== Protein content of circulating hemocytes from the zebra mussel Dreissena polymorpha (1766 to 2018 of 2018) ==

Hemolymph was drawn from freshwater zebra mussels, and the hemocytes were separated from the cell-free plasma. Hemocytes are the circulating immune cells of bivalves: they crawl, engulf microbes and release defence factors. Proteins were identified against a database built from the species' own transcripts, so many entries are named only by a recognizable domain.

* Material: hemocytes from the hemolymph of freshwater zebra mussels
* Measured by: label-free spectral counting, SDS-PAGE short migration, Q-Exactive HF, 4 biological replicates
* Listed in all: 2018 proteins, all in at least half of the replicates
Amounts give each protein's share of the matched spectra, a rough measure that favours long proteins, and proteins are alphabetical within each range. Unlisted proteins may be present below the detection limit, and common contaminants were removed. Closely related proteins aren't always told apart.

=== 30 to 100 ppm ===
Gene name,Description
A0A9D4C9P0,hydroxyacylglutathione hydrolase
A0A9D4FFL6,AB hydrolase-1 domain-containing protein
DPMN_000927,Uncharacterized protein
DPMN_001665,protein-serine/threonine phosphatase
DPMN_002014,Uncharacterized protein
DPMN_004089,BHLH domain-containing protein
DPMN_004289,DnaJ homolog subfamily C member 2
DPMN_004464,Mesencephalic astrocyte-derived neurotrophic factor homolog
DPMN_005345,MICOS complex subunit MIC19
DPMN_007456,Pre-mRNA-processing-splicing factor 8
DPMN_007464,Pre-mRNA-processing-splicing factor 8
DPMN_007479,Chromatin target of PRMT1 protein C-terminal domain-containing protein
DPMN_007483,Clathrin adaptor alpha/beta/gamma-adaptin appendage Ig-like subdomain domain-containing protein
DPMN_007915,ATP-grasp domain-containing protein
DPMN_009595,MI domain-containing protein
DPMN_010212,Uncharacterized protein
DPMN_011641,RRM domain-containing protein
DPMN_011907,Uncharacterized protein
DPMN_012559,Serine/threonine-protein phosphatase
DPMN_014486,J domain-containing protein
DPMN_015510,Rab GTPase-binding effector protein 1
DPMN_015866,Caspase family p20 domain-containing protein
DPMN_016317,Uncharacterized protein
DPMN_016910,Uncharacterized protein
DPMN_021271,Uncharacterized protein
DPMN_024933,Hepatocyte growth factor-regulated tyrosine kinase substrate
DPMN_025493,Amine oxidase domain-containing protein
DPMN_026668,Vitellogenin domain-containing protein
DPMN_026823,Pyridoxal-dependent decarboxylase domain-containing protein 1
DPMN_026955,Uncharacterized protein
DPMN_028557,Myosin motor domain-containing protein
DPMN_029105,Secreted protein
DPMN_031732,Uncharacterized protein
DPMN_032733,Stress-activated protein kinase JNK
DPMN_033199,COP9 signalosome complex subunit 3
DPMN_033976,Lissencephaly-1 homolog
DPMN_034275,Ribose-phosphate pyrophosphokinase N-terminal domain-containing protein
DPMN_034604,Cytochrome P450
DPMN_035213,Uncharacterized protein
DPMN_035591,Zinc finger CHCC-type domain-containing protein
DPMN_036022,Alpha-N-acetylglucosaminidase
DPMN_040705,Protein kinase domain-containing protein
DPMN_041028,DNA-(apurinic or apyrimidinic site) endonuclease
DPMN_041183,Phorbol-ester/DAG-type domain-containing protein
DPMN_043567,Tubulin beta chain
DPMN_044581,Tumor susceptibility gene 101 protein
DPMN_046283,WH1 domain-containing protein
DPMN_051844,Laminin G domain-containing protein
DPMN_051845,Uncharacterized protein
DPMN_053343,Tyrosine--tRNA ligase
DPMN_053575,Splicing factor 3A subunit 2
DPMN_053640,TBC1 domain family member 9
DPMN_053807,SH3 domain-containing protein
DPMN_054160,"Splicing factor, arginine/serine-rich 15"
DPMN_055764,Uncharacterized protein
DPMN_056029,U4/U6 small nuclear ribonucleoprotein Prp3
DPMN_056998,Oxysterol-binding protein
DPMN_057009,VWFD domain-containing protein
DPMN_057606,MIR domain-containing protein
DPMN_061774,Uncharacterized protein
DPMN_062234,K Homology domain-containing protein
DPMN_062240,Coiled-coil domain-containing protein 93
DPMN_063137,Uncharacterized protein
DPMN_063219,acid phosphatase
DPMN_063270,Pre-mRNA-processing factor 40 homolog B
DPMN_064083,Glutathione peroxidase
DPMN_064711,Probable ATP-dependent RNA helicase DDX23
DPMN_064903,Uncharacterized protein
DPMN_066583,galactosylceramidase
DPMN_066641,PH domain-containing protein
DPMN_066828,Uncharacterized protein
DPMN_067492,SH3 and PX domain-containing protein 2A
DPMN_068946,MCM3-like winged helix domain-containing protein
DPMN_070621,Kelch domain containing 4
DPMN_071150,Uncharacterized protein
DPMN_071732,ubiquitinyl hydrolase 1
DPMN_072642,MPN domain-containing protein
DPMN_073872,UMP-CMP kinase
DPMN_074286,Coatomer subunit zeta
DPMN_074677,C2H2-type domain-containing protein
DPMN_074955,Vacuolar protein sorting-associated protein 16 homolog
DPMN_074973,Uncharacterized protein
DPMN_075573,WD repeat-containing protein 37
DPMN_075748,"Succinate dehydrogenase cytochrome b560 subunit, mitochondrial"
DPMN_076199,Transient receptor potential cation channel subfamily M member 2
DPMN_079721,SKICH domain-containing protein
DPMN_080232,Thyroglobulin type-1 domain-containing protein
DPMN_080554,Uncharacterized protein
DPMN_080736,Proteasome subunit beta
DPMN_081439,Malate dehydrogenase
DPMN_082222,UDP-glucose 4-epimerase
DPMN_082895,Nucleoprotein TPR/MLP1-2 domain-containing protein
DPMN_082911,Elongin-C
DPMN_082918,Death domain-containing protein
DPMN_083451,non-specific serine/threonine protein kinase
DPMN_084466,CDC48 domain-containing protein
DPMN_084905,FAS-associated factor 1
DPMN_086688,non-specific serine/threonine protein kinase
DPMN_090317,Eukaryotic translation initiation factor 3 subunit K
DPMN_091575,NACHT domain-containing protein
DPMN_091690,Epidermal growth factor receptor substrate 15-like 1
DPMN_094755,B box-type domain-containing protein
DPMN_094849,26S proteasome non-ATPase regulatory subunit 8
DPMN_095771,Ataxin-3 homolog
DPMN_096075,GB1/RHD3-type G domain-containing protein
DPMN_096272,Kinesin light chain
DPMN_096816,VWFA domain-containing protein
DPMN_096944,Nucleoporin Nup133/Nup155-like C-terminal domain-containing protein
DPMN_100312,Bacterial surface antigen (D15) domain-containing protein
DPMN_100666,TROVE domain-containing protein
DPMN_101523,SERRATE/Ars2 N-terminal domain-containing protein
DPMN_101897,Dehydrogenase/reductase SDR family member 7
DPMN_102953,peptidylprolyl isomerase
DPMN_103598,Caspase-3
DPMN_104256,Uncharacterized protein
DPMN_105054,MHD domain-containing protein
DPMN_105942,Uncharacterized protein
DPMN_106531,small monomeric GTPase
DPMN_106686,EF-hand domain-containing protein
DPMN_107034,Uncharacterized protein
DPMN_107042,NADH:ubiquinone oxidoreductase-like 20kDa subunit domain-containing protein
DPMN_107573,Uncharacterized protein
DPMN_110240,Uncharacterized protein
DPMN_112867,Sister chromatid cohesion protein PDS5 homolog A
DPMN_113037,Sorbitol dehydrogenase
DPMN_113051,Snurportin-1
DPMN_113373,Uncharacterized protein
DPMN_113419,Rho GTPase-activating protein 7
DPMN_114959,Caspase family p20 domain-containing protein
DPMN_115465,Alpha-galactosidase
DPMN_115477,ribose-phosphate diphosphokinase
DPMN_116458,Golgi phosphoprotein 3
DPMN_116864,Protein phosphatase methylesterase 1
DPMN_117546,non-specific serine/threonine protein kinase
DPMN_117890,Uncharacterized protein
DPMN_118414,UspA domain-containing protein
DPMN_120229,G-protein coupled receptors family 1 profile domain-containing protein
DPMN_120484,Protein SSUH2 homolog
DPMN_121147,CCHC NOA-type domain-containing protein
DPMN_123545,PCI domain-containing protein
DPMN_127760,Uncharacterized protein
DPMN_128372,"Enoyl-[acyl-carrier-protein] reductase, mitochondrial"
DPMN_128409,RRM domain-containing protein
DPMN_129745,Glutathione S-transferase
DPMN_129893,Plexin A
DPMN_130611,methylenetetrahydrofolate reductase (NADPH)
DPMN_130623,BAR domain-containing protein
DPMN_131751,DNA-directed RNA polymerase subunit
DPMN_132413,Mitochondrial fission 1 protein
DPMN_133208,Cohesin subunit SCC3/SA HEAT-repeats domain-containing protein
DPMN_133237,J domain-containing protein
DPMN_134243,EGF-like domain-containing protein
DPMN_134708,Eukaryotic translation initiation factor 2A
DPMN_136679,Spliceosome-associated protein CWC15 homolog
DPMN_137526,ArsA/GET3 Anion-transporting ATPase-like domain-containing protein
DPMN_139144,Peroxisomal ATPase PEX1
DPMN_148574,Uncharacterized protein
DPMN_149074,Uncharacterized protein
DPMN_149128,Uncharacterized protein
DPMN_150155,Metalloendopeptidase
DPMN_150583,SCP domain-containing protein
DPMN_150840,Calcium load-activated calcium channel
DPMN_152371,Friend leukemia integration 1 transcription factor
DPMN_152544,adenylate kinase
DPMN_154481,uridine/cytidine kinase
DPMN_155816,Spectrin alpha chain
DPMN_162616,C1q domain-containing protein
DPMN_165592,Histone-lysine N-methyltransferase NSD2
DPMN_165783,Succinate dehydrogenase [ubiquinone] cytochrome b small subunit
DPMN_166869,Uncharacterized protein
DPMN_168174,Sideroflexin-1
DPMN_168917,RING-type E3 ubiquitin transferase
DPMN_169677,Piezo-type mechanosensitive ion channel component
DPMN_170849,Uncharacterized protein
DPMN_174108,Cytochrome b5
DPMN_178587,C-Maf-inducing protein
DPMN_179225,D-isomer specific 2-hydroxyacid dehydrogenase NAD-binding domain-containing protein
DPMN_180265,CAAX prenyl protease 2/Lysostaphin resistance protein A-like domain-containing protein
DPMN_181313,GOLD domain-containing protein
DPMN_183205,Dienelactone hydrolase domain-containing protein
DPMN_183522,Ion transport domain-containing protein
DPMN_185264,Uncharacterized protein
DPMN_185403,HTH La-type RNA-binding domain-containing protein
DPMN_186126,Fibrinogen C-terminal domain-containing protein
DPMN_187333,NADPH-dependent FMN reductase-like domain-containing protein
DPMN_187918,Aminoglycoside phosphotransferase domain-containing protein
DPMN_188223,C1q domain-containing protein
DPMN_191617,Uncharacterized protein
DPMN_194590,Uncharacterized protein
DPMN_194751,"Methionine--tRNA ligase, cytoplasmic"
LSM3,U6 snRNA-associated Sm-like protein LSm3

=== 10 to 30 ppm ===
Gene,Name
A0A9D4D7A3,peptidyl-tRNA hydrolase
DPMN_006282,Myotrophin
DPMN_006807,DZIP3-like HEPN domain-containing protein
DPMN_008061,Sulfotransferase domain-containing protein
DPMN_008248,Inositol hexakisphosphate and diphosphoinositol-pentakisphosphate kinase
DPMN_009070,Acetoacetyl-CoA synthetase
DPMN_009850,small monomeric GTPase
DPMN_010722,VOC domain-containing protein
DPMN_011896,Dual specificity protein phosphatase
DPMN_024506,"Enoyl-CoA delta isomerase 1, mitochondrial"
DPMN_026451,Ubiquitin carboxyl-terminal hydrolase 39
DPMN_026822,Uncharacterized protein
DPMN_031142,Guanylate cyclase
DPMN_033884,ubiquitinyl hydrolase 1
DPMN_040929,Dehydrogenase/reductase SDR family member 6
DPMN_047743,Dynamin-type G domain-containing protein
DPMN_054623,Ubiquitin carboxyl-terminal hydrolase 47
DPMN_054748,protein-tyrosine-phosphatase
DPMN_057495,Lipid scramblase CLPTM1L
DPMN_059317,CBS domain-containing protein
DPMN_063159,ATP citrate synthase
DPMN_064731,Chitin-binding type-2 domain-containing protein
DPMN_065054,NEDD8-activating enzyme E1 regulatory subunit
DPMN_067489,Janus kinase and microtubule-interacting protein C-terminal domain-containing protein
DPMN_071552,ABC1 atypical kinase-like domain-containing protein
DPMN_076424,Uncharacterized protein
DPMN_078121,BAR domain-containing protein
DPMN_078435,Mcm6 C-terminal winged-helix domain-containing protein
DPMN_083916,Serine-threonine/tyrosine-protein kinase catalytic domain-containing protein
DPMN_084432,Uncharacterized protein
DPMN_086129,J domain-containing protein
DPMN_090023,Pre-mRNA-processing factor 39
DPMN_095651,"Sulfide:quinone oxidoreductase, mitochondrial"
DPMN_100216,t-SNARE coiled-coil homology domain-containing protein
DPMN_105722,Sema domain-containing protein
DPMN_110669,BOS complex subunit NCLN
DPMN_111491,Glycerophosphocholine phosphodiesterase GPCPD1
DPMN_114057,Deltamethrin resistance protein prag01 domain-containing protein
DPMN_115809,Amidohydrolase-related domain-containing protein
DPMN_119769,Rootletin-like coiled-coil domain-containing protein
DPMN_120426,Mitochondrial carnitine/acylcarnitine carrier protein
DPMN_123079,2-oxo-4-hydroxy-4-carboxy-5-ureidoimidazoline decarboxylase
DPMN_123141,Uncharacterized protein
DPMN_128616,Complement component C3
DPMN_134845,Aldehyde dehydrogenase
DPMN_135025,WW domain-containing protein
DPMN_136702,Uncharacterized protein
DPMN_150085,Uncharacterized protein
DPMN_151092,Uncharacterized protein
DPMN_152212,TLDc domain-containing protein
DPMN_163179,Uncharacterized protein
DPMN_167038,DNA-directed RNA polymerase subunit beta
DPMN_168259,Fumarylacetoacetase-like C-terminal domain-containing protein
DPMN_171336,Poly [ADP-ribose] polymerase
DPMN_171602,Endonuclease/exonuclease/phosphatase family domain-containing protein 1
DPMN_175726,RRM domain-containing protein
DPMN_176864,ACB domain-containing protein
DPMN_176870,Transmembrane protein 143
DPMN_182352,Peptidase C14 caspase domain-containing protein
DPMN_187393,YTH domain-containing protein
DPMN_188832,CSN8/PSMD8/EIF3K domain-containing protein
DPMN_193970,Aminopeptidase